== Anti-CD3 restimulation for 4.5 h versus IL-2 alone in Usp30-knockout mouse cytotoxic T lymphocytes ==

These CTLs come from mice lacking USP30, a mitochondrial deubiquitinase. Without it, mitophagy becomes excessive and the cells retain few mitochondria. The cells were kept in IL-2 and then left alone or restimulated on plate-bound anti-CD3 for 4.5 h.

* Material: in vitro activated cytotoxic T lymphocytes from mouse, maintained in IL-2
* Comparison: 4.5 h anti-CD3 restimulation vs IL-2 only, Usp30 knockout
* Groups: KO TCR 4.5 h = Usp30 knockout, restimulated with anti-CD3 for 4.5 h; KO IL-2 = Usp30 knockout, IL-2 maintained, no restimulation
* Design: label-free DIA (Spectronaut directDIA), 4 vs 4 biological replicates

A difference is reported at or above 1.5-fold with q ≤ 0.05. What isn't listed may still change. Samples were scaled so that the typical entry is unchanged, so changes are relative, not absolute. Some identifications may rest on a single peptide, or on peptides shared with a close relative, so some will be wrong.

Of 6686 proteins compared, 40 were higher and 6 lower in “KO TCR 4.5 h” than in “KO IL-2”.

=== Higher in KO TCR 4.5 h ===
gene	protein_name	fold_change	replicates_agreeing	q
Egr3	Early growth response protein 3	140-fold	4/4	0.0003
Ccl4	C-C motif chemokine 4	140-fold	4/4	0.02
Furin	Furin	88-fold	4/4	0.0003
Xcl1	Lymphotactin	66-fold	4/4	0.006
Ifng	Interferon gamma	45-fold	4/4	1e-05
Il10	Interleukin-10	38-fold	4/4	0.02
Sema7a	Semaphorin-7A	25-fold	4/4	0.005
Nr4a2	Nuclear receptor subfamily 4 group A member 2	16-fold	4/4	0.006
Nr4a3	Nuclear receptor subfamily 4 group A member 3	15-fold	4/4	0.001
Nr4a1	Nuclear receptor subfamily 4 group A member 1	13-fold	4/4	0.002
Srxn1	Sulfiredoxin-1	9.6-fold	4/4	0.0003
Spin4	Spindlin-4	6.8-fold	4/4	0.01
Pdcd1	Programmed cell death protein 1	4.5-fold	4/4	0.003
Gem	GTP-binding protein GEM	3.5-fold	4/4	0.0009
Kdm6b	Lysine-specific demethylase 6B	3.2-fold	4/4	0.02
Junb	Transcription factor JunB	3.2-fold	4/4	0.0003
Irf8	Interferon regulatory factor 8	3.1-fold	4/4	0.0003
Nab2	NGFI-A-binding protein 2	2.9-fold	4/4	0.0003
Dusp4	Dual specificity protein phosphatase 4	2.7-fold	4/4	0.02
Pim1	Serine/threonine-protein kinase pim-1	2.7-fold	4/4	0.0009
Ctla4	Cytotoxic T-lymphocyte protein 4	2.5-fold	4/4	0.008
Nab1	NGFI-A-binding protein 1	2.3-fold	4/4	0.02
Lilrb4a	Leukocyte immunoglobulin-like receptor subfamily B member 4A	2.2-fold	4/4	0.002
Tnfaip3	Tumor necrosis factor alpha-induced protein 3	2.1-fold	4/4	0.02
Slamf7	SLAM family member 7	2-fold	4/4	0.02
Rel	Proto-oncogene c-Rel	1.9-fold	4/4	0.006
Spp1	Osteopontin	1.8-fold	4/4	0.03
Rrad	GTP-binding protein RAD	1.8-fold	4/4	0.02
Dnmt3a	DNA (cytosine-5)-methyltransferase 3A	1.7-fold	4/4	0.02
Plek	Pleckstrin	1.7-fold	4/4	0.02
Traf1	TNF receptor-associated factor 1	1.6-fold	4/4	0.02
Ccnd2	G1/S-specific cyclin-D2	1.6-fold	4/4	0.02
Cdkn1a	Cyclin-dependent kinase inhibitor 1	1.6-fold	4/4	0.02
Fundc2	FUN14 domain-containing protein 2	1.6-fold	4/4	0.04
Tnfrsf9	Tumor necrosis factor receptor superfamily member 9	1.6-fold	4/4	0.03
Cish	Cytokine-inducible SH2-containing protein	1.6-fold	4/4	0.02
Irf4	Interferon regulatory factor 4	1.5-fold	4/4	0.01
Rgs1	Regulator of G-protein signaling 1	1.5-fold	4/4	0.04

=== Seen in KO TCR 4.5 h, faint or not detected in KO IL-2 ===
gene	protein	replicates_detected
Egr2	E3 SUMO-protein ligase EGR2	4/4
Il3	Interleukin-3	4/4

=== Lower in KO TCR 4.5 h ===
gene_name	protein_name	fold_change	replicates_agreeing	q
Ppp1r13b	Apoptosis-stimulating of p53 protein 1	7.5-fold	3/3	0.04
Tnfrsf1b	Tumor necrosis factor receptor superfamily member 1B	3.9-fold	4/4	0.003
Cytip	Cytohesin-interacting protein	2.6-fold	4/4	0.005
Pdcd4	Programmed cell death protein 4	2.4-fold	4/4	0.003
Sema4d	Semaphorin-4D	2.3-fold	4/4	0.02
Sla2	Src-like-adapter 2	2-fold	4/4	0.003

Restimulation induces Egr2 and Egr3, the Nr4a receptors, interferon gamma, IL-10, IL-3, Xcl1, Ccl4 and CTLA-4. This matches the usual TCR response, indicating that antigen-receptor signalling still runs in cells with few mitochondria.